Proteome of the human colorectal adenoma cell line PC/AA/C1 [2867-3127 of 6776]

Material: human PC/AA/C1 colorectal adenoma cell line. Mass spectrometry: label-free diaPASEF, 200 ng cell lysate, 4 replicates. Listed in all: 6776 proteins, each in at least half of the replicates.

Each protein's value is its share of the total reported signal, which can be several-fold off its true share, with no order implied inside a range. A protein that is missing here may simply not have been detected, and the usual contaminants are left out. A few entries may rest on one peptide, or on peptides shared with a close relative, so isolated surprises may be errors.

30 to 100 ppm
  ABCF2
  ACSL3
  ADA
  ADRM1
  AFF4
  AGK
  AJUBA
  AKAP13
  ARL6IP4
  ARPC1A
  ARPIN
  ARSL
  ASPSCR1
  B3GNT8
  BCAT2
  BCL9
  BIRC5
  BPHL
  BST2
  C1orf50
  C5orf63
  CC2D1A
  CDK1
  CDKN1B
  CEP170B
  CETN3
  CFAP91
  CIAO2A
  CNST
  COPRS
  COX7B
  CPE
  CPLX1
  CRELD1
  CRYL1
  CSNK2A1
  CWC27
  DAB2
  DCXR
  DDX39B
  DHRS4
  DIAPH1
  DNAJB14
  DSN1
  DUSP3
  DYNC1H1
  EAF1
  EI24
  EIF4EBP1
  EMC6
  EML4
  ENAH
  EPHB4
  ERAP1
  ERBIN
  ESD
  ETFDH
  FAM114A1
  FAM120A
  FAM219A
  FCGRT
  FNBP1L
  FOXP4
  GALNT1
  GALNT4
  GALNT7
  GATAD2A
  GCHFR
  GMPR2
  GNPTAB
  GOLPH3
  GPD2
  GPRIN1
  GRWD1
  GUCY2C
  HABP4
  HAUS7
  HIRIP3
  HLA-F
  HS3ST1
  HSD17B4
  IPO7
  KLK10
  LANCL1
  LAT2
  LEMD2
  LTA4H
  MAGT1
  MAN2A1
  MGST1
  MRM1
  MRPL18
  MRPS11
  MRPS15
  MRPS17
  MRPS18A
  MSRB3
  MYO18A
  NAA20
  NABP1/NABP2
  NAF1
  NCAPH
  NCLN
  NDUFA13
  NDUFB5
  NELFE
  NFE2L3
  NOP2
  NOTCH2
  NSF
  NUDT4
  OCC1
  PABPC4
  PCLAF
  PDIA5
  PDSS2
  PDXDC1
  PEX5
  PGD
  PHAX
  PKNOX1
  PLAUR
  PLEKHA6
  PNISR
  POLD4
  POLR3G
  PPP1R8
  PPT2
  PPTC7
  PRCP
  PRKCA
  PRMT5
  PROSER1
  PTBP3
  PURB
  RAB11FIP4
  RABGAP1
  RAP2C
  RASSF7
  REEP6
  RNF149
  RRAS2
  RRP1
  RUVBL2
  SAE1
  SAP130
  SDCBP2
  SDHAF3
  SEC24C
  SELENOS
  SERPINE2
  SEZ6L2
  SFSWAP
  SIRT5
  SLC12A4
  SLC35A2
  SMIM27
  SNRPD3
  SNX5
  SNX9
  SPRY2
  SS18L1
  STAM2
  STRN4
  STX17
  TAB1
  TARS2
  TCF20
  THOC1
  TICAM2/TMED7
  TJP3
  TMEM248
  TMEM63B
  TMEM87A
  TOR1A
  TRAPPC6A
  TRIM14
  TRIM56
  TTLL12
  TXNRD2
  UBAC1
  UBE2J1
  UFL1
  UGDH
  VAV3
  WRNIP1
  XIAP
  XRN2
  YTHDC1
  ZC3H8
  ZC3HAV1
  ZFYVE27
  ZNF446

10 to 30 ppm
  ABO
  ACAD9
  ACYP1
  AP2A1
  ARCN1
  BNIP1
  BPNT1
  CDC42EP2
  CHMP4A
  CMTM7
  CNOT4
  CSE1L
  DCTN1
  DDX21
  DDX23
  DDX27
  DPYSL3
  GALT
  GFPT1
  GHITM
  GOLPH3L
  HLA-E
  HP1BP3
  ICAM1
  ICAM2
  KCT2
  LARP4
  LEMD3
  LOC728743
  MANBA
  MIEF1
  MNT
  MRPL1
  MRPS33
  NBN
  NDEL1
  NDRG2
  NDUFAF5
  NXT1
  OR4L1
  PFN3
  POMK
  PPM1A
  PSMB8
  PSMG3
  RAB3D
  RAB5A
  RBBP8
  RCHY1
  RETSAT
  RPRD1A
  RUNX1
  SARS2
  SEC11A
  SH3BGRL2
  SORBS2
  STBD1
  SYNRG
  TANK
  TCF12
  TNFRSF21
  TRAFD1
  U2AF2
  U2SURP
  XRCC1
  YKT6
  ZMPSTE24
  ZNF428